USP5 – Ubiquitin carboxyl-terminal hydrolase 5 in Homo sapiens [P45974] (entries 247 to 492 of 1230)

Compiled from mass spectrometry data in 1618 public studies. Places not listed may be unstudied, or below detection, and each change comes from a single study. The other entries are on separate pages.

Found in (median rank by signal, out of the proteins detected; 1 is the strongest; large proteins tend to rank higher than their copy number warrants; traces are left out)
articular chondrocytes [rank 610 of 7200 (1 study)]
92-1 cells [rank 390 of 2900 (1 study)]
adipocytes [rank 440 of 3700 (2 studies, 380 to 500)]
cerebral cortex [rank 490 of 4600 (6 studies, 210 to 1200)]
LNCaP cells [rank 510 of 5000 (8 studies, middle half 300 to 800)]
pericytes [rank 580 of 6500 (1 study)]
urothelial cells [rank 630 of 7500 (1 study)]
leukemic stem/progenitor cells [rank 640 of 7800 (1 study)]
Caco-2 cells [rank 490 of 4500 (7 studies, 360 to 1000)]
fibroblasts (Homo sapiens with Murine respirovirus) [rank 620 of 7300 (1 study)]
luminal progenitor cells [rank 560 of 5800 (1 study)]
BeWo b30 cells [rank 460 of 4000 (1 study)]
MRC-5 cells (Homo sapiens with Simian adenovirus Y25 with Severe acute respiratory syndrome coronavirus 2) [rank 560 of 5900 (1 study)]
cartilage chondrocytes [rank 410 of 3100 (1 study)]
low-grade serous ovarian cancer cells [rank 420 of 3400 (1 study)]
SGBS preadipocytes [rank 370 of 2600 (1 study)]
SIG-M5 cells [rank 560 of 5800 (1 study)]
U251 cells [rank 540 of 5400 (3 studies, 450 to 600)]
A549 cells (Homo sapiens with Severe acute respiratory syndrome coronavirus 2) [rank 470 of 4100 (4 studies, 330 to 740)]
BT40 cells [rank 500 of 4600 (1 study)]
medial ganglionic eminence [rank 200 of 760 (1 study)]
KURAMOCHI cells [rank 520 of 5100 (1 study)]
low-grade serous ovarian carcinoma cell lines [rank 540 of 5500 (1 study)]
neuroblastoma cells [rank 290 of 1600 (3 studies, 210 to 500)]
ReN-derived astrocytes [rank 360 of 2300 (1 study)]
RD cells [rank 650 of 7700 (2 studies, 420 to 880)]
LP-1 cells [rank 670 of 8100 (1 study)]
DU145 cells [rank 580 of 6200 (2 studies, 540 to 620)]
TIG-3 cells [rank 600 of 6700 (1 study)]
iPSC-derived midbrain progenitor cells [rank 610 of 6700 (1 study)]
urothelial cells (Homo sapiens with BK polyomavirus) [rank 640 of 7500 (1 study)]
meningioma [rank 300 of 1600 (2 studies, 260 to 340)]
neural stem cell spheroids [rank 390 of 2600 (1 study)]
pericytes (Homo sapiens with Severe acute respiratory syndrome coronavirus 2) [rank 600 of 6500 (1 study)]
induced pluripotent stem cells [rank 630 of 7000 (20 studies, middle half 410 to 830)]
SK-N-SH cells (Homo sapiens with Japanese encephalitis virus) [rank 430 of 3200 (1 study)]
SK-MEL-147 cells [rank 670 of 8000 (1 study)]
HEL92.1.7 cells [rank 580 of 5800 (1 study)]
naive pluripotent stem cells [rank 500 of 4300 (1 study)]
renal proximal tubular epithelial cells (Homo sapiens with BK polyomavirus) [rank 660 of 7500 (1 study)]
UM-UC-3 cells [rank 490 of 4100 (2 studies, 260 to 710)]
breast tumor [rank 430 of 3200 (9 studies, middle half 400 to 780)]
metastatic tumor [rank 350 of 2100 (1 study)]
SW620 cells [rank 540 of 5000 (6 studies, 380 to 720)]
ovarian carcinoma [rank 510 of 4400 (1 study)]
lung endothelial cells [rank 700 of 8500 (1 study)]
MAST109 cells [rank 710 of 8700 (1 study)]
blood [rank 240 of 950 (3 studies, 200 to 460)]
cortical plate [rank 390 of 2600 (1 study)]
synovial fibroblasts [rank 490 of 4100 (2 studies, 290 to 690)]
aortic endothelial cells [rank 600 of 6100 (2 studies, 530 to 670)]
pancreatic stellate cells [rank 400 of 2800 (2 studies, 260 to 540)]
renal proximal tubular epithelial cells [rank 670 of 7500 (1 study)]
NB4 cells [rank 540 of 4900 (2 studies, 400 to 680)]
frontal lobe [rank 420 of 3000 (1 study)]
Calu-3 cells (Homo sapiens with Severe acute respiratory syndrome coronavirus 2) [rank 660 of 7400 (4 studies, 390 to 880)]
HFFF-TERT fibroblasts (Homo sapiens with Human betaherpesvirus 5) [rank 640 of 7000 (2 studies, 480 to 810)]
OV81.2 cells [rank 660 of 7200 (1 study)]
trophectoderm-like cells [rank 720 of 8600 (1 study)]
cardiac endothelial cells [rank 710 of 8400 (1 study)]
iPSC-derived astrocytes [rank 640 of 6800 (4 studies, 520 to 690)]
K029A cells [rank 630 of 6600 (1 study)]
Huh1 cells [rank 590 of 5900 (2 studies, 380 to 810)]
coronary artery endothelial cells [rank 490 of 3900 (4 studies, 290 to 750)]
RD cells (Homo sapiens with Enterovirus A71) [rank 400 of 2600 (1 study)]
RS4;11 cells [rank 590 of 5800 (1 study)]
NCI-H1650 cells [rank 450 of 3300 (1 study)]
pericytes (Homo sapiens with Human immunodeficiency virus 1 with Severe acute respiratory syndrome coronavirus 2) [rank 630 of 6500 (1 study)]
acute myeloid leukemia cells [rank 510 of 4300 (1 study)]
NCI-H1568 cells [rank 660 of 7200 (1 study)]
SW480 cells [rank 630 of 6500 (9 studies, middle half 520 to 690)]
brain endothelial cells [rank 730 of 8500 (1 study)]
Patu-T cells [rank 420 of 2800 (1 study)]
SK-N-SH cells (Homo sapiens with West Nile virus) [rank 450 of 3200 (1 study)]
EOL-1 cells [rank 610 of 5900 (1 study)]
kidney endothelial cells [rank 730 of 8500 (1 study)]
SCC61 cells [rank 460 of 3300 (1 study)]
DLD-1 cells [rank 490 of 3800 (9 studies, middle half 470 to 620)]
glioma stem cells [rank 670 of 7000 (3 studies, 380 to 1300)]
small intestine epithelium [rank 240 of 890 (1 study)]
VCaP cells [rank 630 of 6300 (2 studies, 420 to 840)]
NCI-H23 cells [rank 590 of 5400 (2 studies, 330 to 850)]
colon mucosa [rank 490 of 3700 (4 studies, 370 to 620)]
OKF6/TERT1 cells [rank 520 of 4100 (1 study)]
ovarian clear cell carcinoma cells [rank 630 of 6100 (1 study)]
SK-N-SH cells [rank 460 of 3300 (1 study)]
Huh7 xenograft tumor (Homo sapiens with Mus musculus) [rank 530 of 4400 (1 study)]
QBI-293 cells [rank 670 of 7000 (1 study)]
cortical neurons [rank 370 of 2200 (1 study)]
SW48 cells [rank 470 of 3400 (1 study)]
Huh7 cells (Homo sapiens with Severe acute respiratory syndrome coronavirus 2) [rank 620 of 5900 (2 studies, 560 to 680)]
H292 cells [rank 330 of 1700 (1 study)]
parietal cortex [rank 490 of 3700 (1 study)]
WI-38 cells [rank 410 of 2500 (1 study)]
cardiac fibroblasts [rank 460 of 3200 (2 studies, 440 to 480)]
VL-17A cells [rank 630 of 6100 (1 study)]
HPAC cells [rank 400 of 2400 (3 studies, 240 to 590)]
MUTZ-3 cells [rank 530 of 4200 (1 study)]
neural progenitor cells [rank 620 of 5700 (5 studies, 430 to 1300)]
lung tumor [rank 560 of 4700 (5 studies, 290 to 1600)]
SQ20B cells [rank 460 of 3200 (1 study)]
HK-2 cells (Homo sapiens with Severe acute respiratory syndrome coronavirus 2) [rank 540 of 4300 (1 study)]
ES-2 cells [rank 570 of 4800 (1 study)]
peripheral blood leukemia cells [rank 620 of 5600 (3 studies, 460 to 730)]
granulosa cells [rank 520 of 4000 (4 studies, 390 to 850)]
H226 cells [rank 460 of 3100 (1 study)]
pancreatic tumor [rank 720 of 7600 (3 studies, 560 to 910)]
1BR3-hTERT cells [rank 710 of 7400 (1 study)]
JJN-3 cells [rank 760 of 8400 (1 study)]
skin organoid epidermis [rank 690 of 7100 (1 study)]
Mast97 cells [rank 770 of 8700 (1 study)]
HCA2 fibroblasts [rank 370 of 2000 (1 study)]
temporal lobe [rank 510 of 3800 (1 study)]
SW480 and SW620 cells [rank 510 of 3700 (1 study)]
bone marrow mesenchymal stromal cells [rank 590 of 4800 (2 studies, 400 to 770)]
T-REx-293 cells [rank 710 of 7100 (2 studies, 490 to 940)]
RPE1 cells [rank 460 of 3000 (6 studies, 250 to 590)]
iPSC-derived cardiomyocyte differentiation culture [rank 560 of 4400 (1 study)]
bone marrow plasma cells [rank 600 of 4900 (2 studies, 410 to 780)]
SK-MEL-2 cells [rank 690 of 6600 (1 study)]
brainstem [rank 540 of 4000 (1 study)]
HUVEC [rank 660 of 6000 (7 studies, 440 to 930)]
infrarenal aorta [rank 410 of 2300 (1 study)]
HT-29 cells [rank 720 of 7100 (6 studies, 420 to 1800)]
brainstem organoids [rank 470 of 3000 (1 study)]
cervical squamous cell carcinoma cells [rank 680 of 6300 (1 study)]
retinal pigment epithelium [rank 720 of 7100 (1 study)]
HFF-1 cells (Homo sapiens with Human betaherpesvirus 5) [rank 610 of 5100 (1 study)]
umbilical cord blood [rank 400 of 2200 (1 study)]
Purkinje cells [rank 500 of 3400 (1 study)]
skin [rank 500 of 3400 (11 studies, middle half 380 to 560)]
OCI-AML3 cells [rank 570 of 4300 (3 studies, 520 to 1200)]
AML cells [rank 670 of 6000 (3 studies, 580 to 1300)]
OCI-AML5 cells [rank 660 of 5900 (1 study)]
RPMI-8226 cells [rank 600 of 4900 (3 studies, 470 to 790)]
A1847 cells [rank 570 of 4400 (1 study)]
myoblasts (Homo sapiens with Zika virus) [rank 500 of 3300 (1 study)]
MIA PaCa-2 cells [rank 620 of 5100 (13 studies, middle half 330 to 770)]
iPSC-derived endothelial cells [rank 710 of 6700 (1 study)]
synovial membrane [rank 720 of 7000 (1 study)]
UMRC-2 cells [rank 430 of 2400 (1 study)]
CD8+ CAR-T cells [rank 690 of 6400 (1 study)]
NCH82 cells [rank 440 of 2600 (1 study)]
olfactory bulb [rank 480 of 3000 (2 studies, 240 to 720)]
Ishikawa cells [rank 640 of 5400 (2 studies, 560 to 720)]
left atrium [rank 640 of 5300 (1 study)]
tumor-associated macrophages [rank 600 of 4700 (2 studies, 570 to 630)]
brain [rank 600 of 4700 (5 studies, 290 to 750)]
foreskin fibroblasts [rank 480 of 3000 (3 studies, 370 to 880)]
BT-549 cells [rank 680 of 5900 (4 studies, 240 to 980)]
double-positive cells [rank 670 of 5800 (1 study)]
A549-ACE2 cells (Homo sapiens with Severe acute respiratory syndrome coronavirus 2) [rank 670 of 5700 (3 studies, 580 to 1100)]
thyroid gland [rank 560 of 4000 (3 studies, 380 to 840)]
HAP1 cells [rank 740 of 7000 (12 studies, middle half 640 to 1000)]
HMC3 cells [rank 800 of 8100 (2 studies, 260 to 1300)]
293T cells [rank 650 of 5400 (2 studies, 390 to 910)]
bronchial epithelial cells (Homo sapiens with Severe acute respiratory syndrome-related coronavirus) [rank 660 of 5400 (1 study)]
olfactory neuroepithelial cells [rank 480 of 2900 (1 study)]
A549-ACE2 cells [rank 670 of 5700 (3 studies, 590 to 1100)]
meibomian gland carcinoma cells [rank 550 of 3800 (1 study)]
EGI-1 cells [rank 680 of 5800 (1 study)]
adrenal gland [rank 710 of 6300 (3 studies, 430 to 1000)]
U937 cells [rank 650 of 5400 (6 studies, 390 to 720)]
EBC-1 cells [rank 630 of 5000 (2 studies, 400 to 860)]
bronchial epithelial cells (Homo sapiens with Severe acute respiratory syndrome coronavirus 2) [rank 660 of 5400 (1 study)]
differentiated neurons [rank 510 of 3200 (1 study)]
colorectal cancer organoids [rank 710 of 6200 (3 studies, 270 to 1400)]
OVSAHO cells [rank 630 of 5000 (1 study)]
H4 neuroglioma cells [rank 530 of 3500 (1 study)]
macrophages [rank 540 of 3600 (2 studies, 400 to 690)]
trophoblast stem cells [rank 650 of 5200 (2 studies, 440 to 870)]
KCNR cells [rank 840 of 8700 (1 study)]
NCI-H1975 cells [rank 670 of 5500 (2 studies, 560 to 780)]
osteoblasts [rank 760 of 7100 (1 study)]
Calu-3 cells [rank 780 of 7400 (2 studies, 610 to 950)]
NCI-H292 cells [rank 410 of 2000 (1 study)]
colon cancer cells [rank 710 of 6100 (1 study)]
dermal fibroblasts [rank 670 of 5300 (10 studies, middle half 520 to 850)]
AC16 cells [rank 740 of 6500 (2 studies, 440 to 1000)]
MV4-11 cells [rank 730 of 6300 (6 studies, 430 to 1100)]
C1R cells [rank 430 of 2200 (1 study)]
SU.86.86 cells [rank 820 of 7900 (1 study)]
HEK293 cells [rank 670 of 5300 (54 studies, middle half 500 to 890)]
HFF-1 cells [rank 630 of 4700 (4 studies, 490 to 820)]
U1 cells (Homo sapiens with Human immunodeficiency virus 1) [rank 740 of 6400 (1 study)]
LNCaP AI cells [rank 760 of 6700 (1 study)]
Huh7 cells (Homo sapiens with SARS coronavirus) [rank 740 of 6500 (1 study)]
right atrium [rank 670 of 5200 (2 studies, 660 to 680)]
Hs 578T cells [rank 700 of 5600 (2 studies, 210 to 1200)]
oral squamous cell carcinoma [rank 630 of 4600 (1 study)]
Kasumi-1 cells [rank 620 of 4500 (3 studies, 610 to 650)]
Huh7 cells [rank 750 of 6500 (14 studies, middle half 690 to 930)]
nasal mucosa [rank 460 of 2400 (2 studies, 320 to 600)]
KG-1a cells [rank 720 of 6000 (1 study)]
brain organoids (Homo sapiens with Oropouche virus) [rank 680 of 5200 (1 study)]
stem cell-derived islets [rank 640 of 4700 (1 study)]
Caki-2 cells [rank 430 of 2100 (2 studies, 420 to 440)]
CHLA-266 cells [rank 490 of 2700 (1 study)]
neuroepithelial stem cells [rank 530 of 3200 (1 study)]
CD4+ T cells [rank 680 of 5200 (4 studies, 300 to 3100)]
OMM2.3 cells [rank 540 of 3300 (1 study)]
type 2 skeletal muscle fibers [rank 410 of 1900 (1 study)]
ventricular zone [rank 480 of 2600 (1 study)]
osteosarcoma cells [rank 800 of 7100 (1 study)]
trophectoderm stem cells [rank 520 of 3000 (1 study)]
MDA-MB-436 cells [rank 390 of 1600 (1 study)]
pancreatic β-like cell spheroids [rank 460 of 2400 (1 study)]
giant cell tumor of bone cells [rank 800 of 7000 (1 study)]
A431/CCKBR cells [rank 570 of 3500 (1 study)]
RPTEC/TERT1 cells [rank 560 of 3300 (2 studies, 490 to 620)]
PC-3 cells [rank 740 of 5800 (10 studies, middle half 520 to 970)]
A431 cells [rank 760 of 6200 (4 studies, 430 to 1200)]
N/TERT keratinocytes [rank 660 of 4700 (1 study)]
NCM460 cells [rank 360 of 1300 (1 study)]
hESC-derived organoids [rank 820 of 7200 (1 study)]
OCI cells [rank 520 of 2900 (1 study)]
OE19 cells [rank 550 of 3200 (1 study)]
intervertebral disc [rank 360 of 1400 (1 study)]
SUP-T1 cells [rank 500 of 2700 (2 studies, 460 to 550)]
choroid plexus organoids [rank 770 of 6300 (1 study)]
HepG2 cells [rank 750 of 6000 (20 studies, middle half 620 to 1000)]
KM12C cells [rank 800 of 6800 (1 study)]
HPB-ALL cells [rank 560 of 3200 (1 study)]
low-density neutrophils [rank 560 of 3200 (1 study)]
breast cell lines [rank 470 of 2300 (1 study)]
LOUCY cells [rank 590 of 3600 (1 study)]
HCCLM3 cells [rank 750 of 5800 (1 study)]
BxPC-3 cells [rank 570 of 3300 (3 studies, 560 to 890)]
CCRF-CEM cells [rank 590 of 3600 (1 study)]
iPSC-derived midbrain dopaminergic neurons [rank 810 of 6800 (2 studies, 680 to 940)]
MFM223 and MDA-MB-231 cells [rank 820 of 6900 (1 study)]
LNCaP-abl cells [rank 430 of 1900 (1 study)]
WM-266-4 cells [rank 490 of 2500 (1 study)]
bone marrow mesenchymal progenitor cells [rank 580 of 3500 (1 study)]
patient-derived tumoroids [rank 800 of 6600 (1 study)]
pancreatic islets [rank 680 of 4700 (3 studies, 540 to 1100)]
SW1710 cells [rank 500 of 2500 (1 study)]
honeycomb cyst airway [rank 590 of 3500 (1 study)]
H1792 cells [rank 540 of 2900 (1 study)]
carotid atherosclerotic plaque [rank 550 of 3000 (2 studies, 360 to 740)]
endometrium [rank 630 of 4000 (1 study)]
OECM-1 cells [rank 820 of 6700 (1 study)]
tear fluid and conjunctival cells [rank 330 of 1100 (1 study)]
ChiPS4 cells [rank 620 of 3900 (1 study)]
diffuse intrinsic pontine glioma cells [rank 510 of 2600 (1 study)]
peripheral blood AML blasts [rank 750 of 5500 (1 study)]